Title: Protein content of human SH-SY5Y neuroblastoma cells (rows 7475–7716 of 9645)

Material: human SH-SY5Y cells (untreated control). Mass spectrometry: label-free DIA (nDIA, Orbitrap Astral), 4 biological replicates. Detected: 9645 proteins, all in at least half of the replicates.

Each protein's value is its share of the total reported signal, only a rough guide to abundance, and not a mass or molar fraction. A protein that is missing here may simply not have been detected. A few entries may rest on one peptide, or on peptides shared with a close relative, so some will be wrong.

7475. AAGAB	5.8 ppm
7476. SLC25A14	5.7 ppm
7477. PDLIM3	5.7 ppm
7478. DZIP3	5.7 ppm
7479. CCNL2	5.7 ppm
7480. ZNF277	5.7 ppm
7481. MANEA	5.7 ppm
7482. ATRIP	5.7 ppm
7483. ZNF667	5.7 ppm
7484. SPOP	5.7 ppm
7485. OTUD5	5.7 ppm
7486. TTC14	5.7 ppm
7487. NOS1AP	5.7 ppm
7488. SH3RF1	5.7 ppm
7489. ATXN7	5.7 ppm
7490. SPIRE1	5.7 ppm
7491. PHF20	5.7 ppm
7492. TSNARE1	5.7 ppm
7493. PHACTR3	5.7 ppm
7494. WDR83	5.7 ppm
7495. SDC3	5.7 ppm
7496. RIMS3	5.7 ppm
7497. STYX	5.7 ppm
7498. ZUP1	5.7 ppm
7499. GATA2	5.7 ppm
7500. UGT8	5.7 ppm
7501. KLHL26	5.7 ppm
7502. TRIM41	5.7 ppm
7503. DIRAS1	5.7 ppm
7504. FASTKD3	5.7 ppm
7505. TBC1D7	5.7 ppm
7506. SNX25	5.6 ppm
7507. FRMD5	5.6 ppm
7508. FBXO5	5.6 ppm
7509. KALRN	5.6 ppm
7510. SPATA20	5.6 ppm
7511. WWC1	5.6 ppm
7512. ZBTB14	5.6 ppm
7513. DPP10	5.6 ppm
7514. ZBTB18	5.6 ppm
7515. TYW3	5.6 ppm
7516. EDEM2	5.6 ppm
7517. ZNF189	5.6 ppm
7518. DMTF1	5.6 ppm
7519. SORBS1	5.6 ppm
7520. TLCD4	5.6 ppm
7521. WASHC2C	5.6 ppm
7522. FMN2	5.6 ppm
7523. ZKSCAN4	5.6 ppm
7524. PLEKHJ1	5.6 ppm
7525. LAMB2	5.6 ppm
7526. APLP1	5.6 ppm
7527. MAB21L1	5.6 ppm
7528. PLEKHA3	5.6 ppm
7529. SESN2	5.6 ppm
7530. USP38	5.6 ppm
7531. LZTS1	5.6 ppm
7532. ST3GAL6	5.6 ppm
7533. SLC35D1	5.6 ppm
7534. WDR17	5.6 ppm
7535. TIMP3	5.6 ppm
7536. FYN	5.6 ppm
7537. SOS2	5.6 ppm
7538. RPS26P11	5.5 ppm
7539. BTBD2	5.5 ppm
7540. R3HCC1L	5.5 ppm
7541. PMS2CL	5.5 ppm
7542. VLDLR	5.5 ppm
7543. CMTM6	5.5 ppm
7544. FAM163A	5.5 ppm
7545. LYRM1	5.5 ppm
7546. STX1B	5.5 ppm
7547. APOE	5.5 ppm
7548. KIAA0232	5.5 ppm
7549. GAS2	5.5 ppm
7550. PLA2G4A	5.5 ppm, seen in 3 of 4
7551. SMIM11	5.5 ppm
7552. LAMA5	5.5 ppm
7553. TPRN	5.5 ppm
7554. PDE5A	5.5 ppm
7555. DEAF1	5.5 ppm
7556. BLTP1	5.5 ppm
7557. TCEAL1	5.5 ppm
7558. NSUN3	5.5 ppm
7559. TRPC4AP	5.5 ppm
7560. B2M	5.5 ppm
7561. MFHAS1	5.5 ppm
7562. ZHX3	5.5 ppm
7563. TMEM169	5.5 ppm
7564. FAM174A	5.5 ppm
7565. DCAF5	5.5 ppm
7566. ABL1	5.5 ppm
7567. ADAM22	5.5 ppm
7568. ZNF697	5.5 ppm
7569. PGBD5	5.5 ppm
7570. GUCY1B1	5.5 ppm
7571. ZNF738	5.5 ppm
7572. ACACB	5.4 ppm
7573. MPV17L2	5.4 ppm
7574. SIK2	5.4 ppm
7575. GMCL1	5.4 ppm
7576. ATXN7L2	5.4 ppm
7577. BMPR2	5.4 ppm
7578. CHST10	5.4 ppm
7579. CENPO	5.4 ppm
7580. IFT20	5.4 ppm
7581. SENP6	5.4 ppm
7582. ALG14	5.4 ppm
7583. MAML1	5.4 ppm
7584. LMBRD2	5.4 ppm
7585. SEMA3C	5.4 ppm
7586. BIRC5	5.4 ppm
7587. PPP1R12B	5.4 ppm
7588. ADAM15	5.4 ppm
7589. SMIM7	5.4 ppm
7590. ANAPC13	5.4 ppm
7591. CELF5	5.4 ppm
7592. SREBF2	5.4 ppm
7593. VPS54	5.4 ppm
7594. EYA4	5.4 ppm
7595. FOXO3	5.4 ppm
7596. HGSNAT	5.4 ppm
7597. C1orf159	5.4 ppm
7598. PIGX	5.4 ppm
7599. REXO1	5.4 ppm
7600. ZNF521	5.4 ppm
7601. HLA-B	5.4 ppm
7602. FERRY3	5.4 ppm
7603. ATP7B	5.4 ppm
7604. SS18L1	5.4 ppm
7605. MXI1	5.4 ppm
7606. UNC13A	5.4 ppm
7607. PALM3	5.4 ppm
7608. VKORC1	5.4 ppm
7609. OPHN1	5.4 ppm
7610. PCDHB3	5.4 ppm
7611. KXD1	5.3 ppm
7612. FGD6	5.3 ppm
7613. RAB11A	5.3 ppm
7614. RAB11FIP5	5.3 ppm
7615. DLG3	5.3 ppm
7616. ZHX2	5.3 ppm
7617. BAZ2B	5.3 ppm
7618. FSD1L	5.3 ppm
7619. ADCY9	5.3 ppm
7620. METTL18	5.3 ppm
7621. SEMA4B	5.3 ppm
7622. CYREN	5.3 ppm
7623. GJC1	5.3 ppm
7624. PBX3	5.3 ppm
7625. ZZZ3	5.3 ppm
7626. ASCL1	5.3 ppm
7627. MTFR1	5.3 ppm
7628. FNDC3B	5.3 ppm
7629. IP6K2	5.3 ppm
7630. MTMR12	5.3 ppm
7631. FANCG	5.3 ppm
7632. CSNK1G1	5.3 ppm
7633. FNIP1	5.3 ppm
7634. MECOM	5.3 ppm
7635. MYORG	5.3 ppm
7636. FARP2	5.3 ppm
7637. ANKRD10	5.3 ppm
7638. PIAS3	5.2 ppm
7639. IL1RAPL2	5.2 ppm
7640. YIPF2	5.2 ppm
7641. PRRT4	5.2 ppm
7642. GFER	5.2 ppm
7643. NEURL4	5.2 ppm
7644. MLLT6	5.2 ppm
7645. MCM9	5.2 ppm
7646. GBP2	5.2 ppm
7647. GPR180	5.2 ppm
7648. LPIN2	5.2 ppm
7649. CPEB2	5.2 ppm
7650. SESN1	5.2 ppm
7651. SUPT3H	5.2 ppm
7652. PCNX3	5.2 ppm
7653. NTAQ1	5.2 ppm
7654. RAD51B	5.2 ppm
7655. UBE2J2	5.2 ppm
7656. STMN3	5.2 ppm
7657. BCDIN3D	5.2 ppm
7658. HMOX1	5.2 ppm
7659. ITGB1BP1	5.2 ppm
7660. MMP16	5.2 ppm
7661. FCHSD1	5.2 ppm
7662. PAM	5.2 ppm
7663. PCDH9	5.1 ppm
7664. SECISBP2L	5.1 ppm
7665. APBA2	5.1 ppm
7666. KLF12	5.1 ppm
7667. PHF19	5.1 ppm
7668. OIP5	5.1 ppm
7669. CNEP1R1	5.1 ppm
7670. PHYKPL	5.1 ppm, seen in 3 of 4
7671. PWWP3A	5.1 ppm
7672. ZNF124	5.1 ppm
7673. IGFBP3	5.1 ppm
7674. GLI2	5.1 ppm
7675. DEPDC7	5.1 ppm
7676. ZNF136	5.1 ppm
7677. KLHL13	5.1 ppm
7678. ARSK	5.1 ppm
7679. IGSF10	5.1 ppm
7680. NCALD	5.1 ppm
7681. PIGQ	5.1 ppm
7682. SALL2	5.1 ppm
7683. EGFL7	5.1 ppm
7684. CCDC77	5.1 ppm
7685. ZDHHC20	5.1 ppm
7686. PECR	5.1 ppm
7687. DYNLT3	5.1 ppm
7688. PNPLA4	5.1 ppm
7689. BTN3A3	5 ppm
7690. BDP1	5 ppm
7691. AKAP11	5 ppm
7692. ALKBH6	5 ppm
7693. TOPORS	5 ppm
7694. NDEL1	5 ppm
7695. NRXN3	5 ppm, seen in 3 of 4
7696. DNAI7	5 ppm
7697. SENP5	5 ppm
7698. TMEM243	5 ppm
7699. DGKE	5 ppm
7700. CCPG1	5 ppm
7701. POLQ	5 ppm
7702. NAPB	5 ppm
7703. BORCS8	5 ppm
7704. TXNL4B	5 ppm
7705. ENKD1	5 ppm
7706. TBC1D16	5 ppm
7707. AP1AR	5 ppm
7708. KCNT1	5 ppm, seen in 3 of 4
7709. STRADA	5 ppm
7710. ZNF385A	5 ppm
7711. DIP2C	5 ppm
7712. VASN	5 ppm
7713. ZBED6	5 ppm
7714. IRF2	5 ppm
7715. CMPK2	5 ppm
7716. MYCN	5 ppm